Bacillus subtilis ypoC Uncharacterized protein YpoC [P39789]

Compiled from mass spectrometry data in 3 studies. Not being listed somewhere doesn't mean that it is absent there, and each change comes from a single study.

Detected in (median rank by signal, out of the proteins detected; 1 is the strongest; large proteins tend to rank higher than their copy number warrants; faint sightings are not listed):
* cultured cells: #860 of 1900 (2 studies, 840 to 870)

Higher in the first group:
* transition phase vs late exponential phase, ymcA deletion, in Bacillus subtilis 168 cells grown in LB: 1.5x (n=4)

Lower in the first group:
* 3% ethanol (60 min) vs untreated, in Bacillus subtilis PY79 wild-type cells: quantified only in WT untreated (n=3)